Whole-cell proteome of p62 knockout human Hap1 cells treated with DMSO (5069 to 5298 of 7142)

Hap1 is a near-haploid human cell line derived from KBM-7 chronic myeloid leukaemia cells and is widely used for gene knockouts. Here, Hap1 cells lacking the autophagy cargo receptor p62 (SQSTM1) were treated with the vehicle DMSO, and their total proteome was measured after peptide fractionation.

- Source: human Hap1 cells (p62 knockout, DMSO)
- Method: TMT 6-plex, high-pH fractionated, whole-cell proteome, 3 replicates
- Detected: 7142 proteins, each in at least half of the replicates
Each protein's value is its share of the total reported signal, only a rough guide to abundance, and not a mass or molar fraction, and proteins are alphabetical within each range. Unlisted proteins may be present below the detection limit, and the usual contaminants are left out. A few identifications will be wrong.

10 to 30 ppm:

| gene | description |
| --- | --- |
| ABHD11 | sn-1-specific diacylglycerol lipase ABHD11 |
| ACSS1 | Acetyl-coenzyme A synthetase 2-like, mitochondrial |
| ACTMAP | Actin maturation protease |
| ADGRL2 | Adhesion G protein-coupled receptor L2 |
| AGPAT4 | 1-acyl-sn-glycerol-3-phosphate acyltransferase delta |
| AIG1 | Androgen-induced gene 1 protein |
| ALG10/ALG10B | Dol-P-Glc:Glc(2)Man(9)GlcNAc(2)-PP-Dol alpha-1,2-glucosyltransferase |
| ALG3 | Dol-P-Man:Man(5)GlcNAc(2)-PP-Dol alpha-1,3-mannosyltransferase |
| AP3S2/ARPIN | AP-3 complex subunit sigma-2 |
| APH1A | Gamma-secretase subunit APH-1A |
| APTX | Aprataxin |
| ARHGAP19 | Rho GTPase-activating protein 19 |
| ARHGEF11 | Rho guanine nucleotide exchange factor 11 |
| ARNT | Aryl hydrocarbon receptor nuclear translocator |
| ATG12 | Ubiquitin-like protein ATG12 |
| ATG2B | Autophagy-related protein 2 homolog B |
| ATN1 | Atrophin-1 |
| ATRIP | ATR-interacting protein |
| B4GALT1 | Beta-1,4-galactosyltransferase 1 |
| BAG4 | BAG family molecular chaperone regulator 4 |
| BAP1 | Ubiquitin carboxyl-terminal hydrolase BAP1 |
| BCHE | Cholinesterase |
| BCL7B | B-cell CLL/lymphoma 7 protein family member B |
| BCL9 | B-cell CLL/lymphoma 9 protein |
| BECN1 | Beclin-1 |
| BRIP1 | Fanconi anemia group J protein |
| C1orf43 | Protein C1orf43 |
| CCDC186 | Coiled-coil domain-containing protein 186 |
| CCND2 | G1/S-specific cyclin-D2 |
| CCNYL1 | Cyclin-Y-like protein 1 |
| CDC42BPA | Serine/threonine-protein kinase MRCK alpha |
| CDIPT | CDP-diacylglycerol--inositol 3-phosphatidyltransferase |
| CDK16 | Cyclin-dependent kinase 16 |
| CDKN2C | Cyclin-dependent kinase 4 inhibitor C |
| CHD6 | Chromodomain-helicase-DNA-binding protein 6 |
| CHMP1B | Charged multivesicular body protein 1b |
| CIAO2A | Cytosolic iron-sulfur assembly component 2A |
| CINP | Cyclin-dependent kinase 2-interacting protein |
| CIR1 | Corepressor interacting with RBPJ 1 |
| CMC2 | COX assembly mitochondrial protein 2 homolog |
| COG2 | Conserved oligomeric Golgi complex subunit 2 |
| COG8 | Conserved oligomeric Golgi complex subunit 8 |
| COMMD6 | COMM domain-containing protein 6 |
| CORO2A | Coronin-2A |
| COX7A2 | Cytochrome c oxidase subunit 7A2, mitochondrial |
| CSNK1G1 | Casein kinase I isoform gamma-1 |
| CSTF2T | Cleavage stimulation factor subunit 2 tau variant |
| CTIF | CBP80/20-dependent translation initiation factor |
| DCP1B | mRNA-decapping enzyme 1B |
| DLX6 | Homeobox protein DLX-6 |
| DNAJC6 | Auxilin |
| DNMT3A | DNA (cytosine-5)-methyltransferase 3A |
| DNPH1 | 5-hydroxymethyl-dUMP N-hydrolase |
| DPH7 | Diphthine methyltransferase |
| DPM3 | Dolichol-phosphate mannosyltransferase subunit 3 |
| EAF1 | ELL-associated factor 1 |
| EBF3/EBF1 | Transcription factor COE3 |
| EFNB3 | Ephrin-B3 |
| ELP6 | Elongator complex protein 6 |
| ENGASE | Cytosolic endo-beta-N-acetylglucosaminidase |
| ERCC1 | DNA excision repair protein ERCC-1 |
| ESRRA | Steroid hormone receptor ERR1 |
| FAM118B | Protein FAM118B |
| FAM193B | Protein FAM193B |
| FAM241B | Protein FAM241B |
| FIBP | Acidic fibroblast growth factor intracellular-binding protein |
| FMC1 | Protein FMC1 homolog |
| FOXP4 | Forkhead box protein P4 |
| FPGS | Folylpolyglutamate synthase, mitochondrial |
| FTL | Ferritin light chain |
| GGT7 | Glutathione hydrolase 7 |
| GJC1 | Gap junction gamma-1 protein |
| GMPPB | Mannose-1-phosphate guanylyltransferase catalytic subunit beta |
| GNG2 | Guanine nucleotide-binding protein G(I)/G(S)/G(O) subunit gamma-2 |
| GPN2 | GPN-loop GTPase 2 |
| GRAMD4 | GRAM domain-containing protein 4 |
| GTPBP3 | 5-taurinomethyluridine-[tRNA] synthase subunit GTPB3, mitochondrial |
| HDAC6 | Protein deacetylase HDAC6 |
| HOXA7 | Homeobox protein Hox-A7 |
| HSD17B8 | (3R)-3-hydroxyacyl-CoA dehydrogenase |
| HSP90AA4P | Putative heat shock protein HSP 90-alpha A4 |
| IGSF8 | Immunoglobulin superfamily member 8 |
| INPP5K | Inositol polyphosphate 5-phosphatase K |
| INTS10 | Integrator complex subunit 10 |
| INTS8 | Integrator complex subunit 8 |
| ISG15 | Ubiquitin-like protein ISG15 |
| ITGA7 | Integrin alpha-7 |
| JADE1 | Protein Jade-1 |
| JTB | Protein JTB |
| KCTD5 | BTB/POZ domain-containing protein KCTD5 |
| KIF13B | Kinesin-like protein KIF13B |
| L1RE1 | LINE-1 retrotransposable element ORF1 protein |
| LAMTOR3 | Ragulator complex protein LAMTOR3 |
| LDOC1 | Protein LDOC1 |
| LGR4 | Leucine-rich repeat-containing G-protein coupled receptor 4 |
| LHX2 | LIM/homeobox protein Lhx2 |
| LIN28A | Protein lin-28 homolog A |
| LONP2 | Lon protease homolog 2, peroxisomal |
| MB21D2 | Nucleotidyltransferase MB21D2 |
| MBTPS2 | Membrane-bound transcription factor site-2 protease |
| MCRIP2 | MAPK regulated corepressor interacting protein 2 |
| MGST3 | Glutathione S-transferase 3, mitochondrial |
| MMS22L | Protein MMS22-like |
| MNX1 | Motor neuron and pancreas homeobox protein 1 |
| MPV17L | Mpv17-like protein |
| MRC2 | C-type mannose receptor 2 |
| MRPL4 | Large ribosomal subunit protein uL4m |
| MRPL49 | Large ribosomal subunit protein mL49 |
| MSL1 | Male-specific lethal 1 homolog |
| MTMR9 | Myotubularin-related protein 9 |
| MVB12A | Multivesicular body subunit 12A |
| MYBL2 | Myb-related protein B |
| NANP | N-acylneuraminate-9-phosphatase |
| NDFIP1 | NEDD4 family-interacting protein 1 |
| NDUFAF3 | NADH dehydrogenase [ubiquinone] 1 alpha subcomplex assembly factor 3 |
| NDUFS7 | NADH dehydrogenase [ubiquinone] iron-sulfur protein 7, mitochondrial |
| NFATC1 | Nuclear factor of activated T-cells, cytoplasmic 1 |
| NFKBIB | NF-kappa-B inhibitor beta |
| NPEPL1 | Probable aminopeptidase NPEPL1 |
| NPM3 | Nucleoplasmin-3 |
| NSMCE4A | Non-structural maintenance of chromosomes element 4 homolog A |
| OCC1 | Overexpressed in colon carcinoma 1 protein |
| OTUD7B | OTU domain-containing protein 7B |
| PAAF1 | Proteasomal ATPase-associated factor 1 |
| PC | Pyruvate carboxylase, mitochondrial |
| PEX16 | Peroxisomal membrane protein PEX16 |
| PGK2 | Phosphoglycerate kinase 2 |
| PHF20 | PHD finger protein 20 |
| PLEKHG1 | Pleckstrin homology domain-containing family G member 1 |
| PLXND1 | Plexin-D1 |
| POLR3F | DNA-directed RNA polymerase III subunit RPC6 |
| POLR3G | DNA-directed RNA polymerase III subunit RPC7 |
| POP7 | Ribonuclease P protein subunit p20 |
| PPM1F | Protein phosphatase 1F |
| PPP1R21 | Protein phosphatase 1 regulatory subunit 21 |
| PPP3CB | Serine/threonine-protein phosphatase 2B catalytic subunit beta isoform |
| PPP6R2 | Serine/threonine-protein phosphatase 6 regulatory subunit 2 |
| PRKAA2 | 5'-AMP-activated protein kinase catalytic subunit alpha-2 |
| PRKAR1B | cAMP-dependent protein kinase type I-beta regulatory subunit |
| PRKRIP1 | PRKR-interacting protein 1 |
| PRR36 | Proline-rich protein 36 |
| PSEN1 | Presenilin-1 |
| PSMC3IP | Homologous-pairing protein 2 homolog |
| PTCD2 | Pentatricopeptide repeat-containing protein 2, mitochondrial |
| PTP4A1 | Protein tyrosine phosphatase type IVA 1 |
| R3HDM4 | R3H domain-containing protein 4 |
| RAB11FIP5 | Rab11 family-interacting protein 5 |
| RAB15 | Ras-related protein Rab-15 |
| RAB39A | Ras-related protein Rab-39A |
| RBM24/RBM38 | RNA-binding protein 24 |
| RCE1 | CAAX prenyl protease 2 |
| RELL1 | RELT-like protein 1 |
| RETREG3 | Reticulophagy regulator 3 |
| RHBDD3 | Rhomboid domain-containing protein 3 |
| RING1 | E3 ubiquitin-protein ligase RING1 |
| RLIM | E3 ubiquitin-protein ligase RLIM |
| RNASEH1 | Ribonuclease H1 |
| RPTOR | Regulatory-associated protein of mTOR |
| RTN2 | Reticulon-2 |
| RXYLT1 | Ribitol-5-phosphate xylosyltransferase 1 |
| SARM1 | NAD(+) hydrolase SARM1 |
| SCAPER | S phase cyclin A-associated protein in the endoplasmic reticulum |
| SDF2 | Stromal cell-derived factor 2 |
| SEC11C | Signal peptidase complex catalytic subunit SEC11C |
| SETD7 | Histone-lysine N-methyltransferase SETD7 |
| SHPK | Sedoheptulokinase |
| SHROOM2 | Protein Shroom2 |
| SKI | Ski oncogene |
| SLC26A2 | Sulfate transporter |
| SLC30A5 | Proton-coupled zinc antiporter SLC30A5 |
| SLC30A7 | Zinc transporter 7 |
| SLC35F2 | Solute carrier family 35 member F2 |
| SLC9A6 | Sodium/hydrogen exchanger 6 |
| SLITRK2 | SLIT and NTRK-like protein 2 |
| SMG5 | Nonsense-mediated mRNA decay factor SMG5 |
| SMIM26 | Small integral membrane protein 26 |
| SNAPIN | SNARE-associated protein Snapin |
| SNRPG/SNRPGP15 | Small nuclear ribonucleoprotein G |
| SPAG1 | Sperm-associated antigen 1 |
| SREBF1 | Sterol regulatory element-binding protein 1 |
| SREK1IP1 | Protein SREK1IP1 |
| SSBP3 | Single-stranded DNA-binding protein 3 |
| SURF1 | Surfeit locus protein 1 |
| SYS1 | Protein SYS1 homolog |
| TAF12 | Transcription initiation factor TFIID subunit 12 |
| TAF2 | Transcription initiation factor TFIID subunit 2 |
| TAF5 | Transcription initiation factor TFIID subunit 5 |
| TFAP2C | Transcription factor AP-2 gamma |
| THAP12 | 52 kDa repressor of the inhibitor of the protein kinase |
| THNSL1 | Threonine synthase-like 1 |
| THTPA | Thiamine-triphosphatase |
| TJAP1 | Tight junction-associated protein 1 |
| TMEM128 | Transmembrane protein 128 |
| TMEM132A | Transmembrane protein 132A |
| TMEM185B | Transmembrane protein 185B |
| TMEM242 | Transmembrane protein 242 |
| TMEM63B | Mechanosensitive cation channel TMEM63B |
| TMEM94 | Transmembrane protein 94 |
| TOMM6 | Mitochondrial import receptor subunit TOM6 homolog |
| TRAPPC13 | Trafficking protein particle complex subunit 13 |
| TRIOBP | TRIO and F-actin-binding protein |
| TRMT10A | tRNA methyltransferase 10 homolog A |
| TRMT11 | tRNA (guanine(10)-N(2))-methyltransferase TRMT11 |
| TSEN15 | tRNA-splicing endonuclease subunit Sen15 |
| TSPAN3 | Tetraspanin-3 |
| UBE2E1 | Ubiquitin-conjugating enzyme E2 E1 |
| UBIAD1 | UbiA prenyltransferase domain-containing protein 1 |
| UBXN6 | UBX domain-containing protein 6 |
| UHRF2 | E3 ubiquitin-protein ligase UHRF2 |
| UNC119 | Protein unc-119 homolog A |
| UQCRQ | Cytochrome b-c1 complex subunit 8 |
| USP28 | Ubiquitin carboxyl-terminal hydrolase 28 |
| USP32 | Ubiquitin carboxyl-terminal hydrolase 32 |
| UXT | Protein UXT |
| VMP1 | Vacuole membrane protein 1 |
| VPS13A | Intermembrane lipid transfer protein VPS13A |
| VPS37B | Vacuolar protein sorting-associated protein 37B |
| VPS52 | Vacuolar protein sorting-associated protein 52 homolog |
| WDFY3 | WD repeat and FYVE domain-containing protein 3 |
| WDR13 | WD repeat-containing protein 13 |
| WDR45 | WD repeat domain phosphoinositide-interacting protein 4 |
| WDR55 | WD repeat-containing protein 55 |
| WEE1 | Wee1-like protein kinase |
| XPR1 | Solute carrier family 53 member 1 |
| ZBTB34 | Zinc finger and BTB domain-containing protein 34 |
| ZFYVE27 | Protrudin |
| ZFYVE9 | Zinc finger FYVE domain-containing protein 9 |
| ZNF536 | Zinc finger protein 536 |
| ZNHIT3 | Zinc finger HIT domain-containing protein 3 |
| ZRSR2/ZRSR2P1 | U2 small nuclear ribonucleoprotein auxiliary factor 35 kDa subunit-related protein 2 |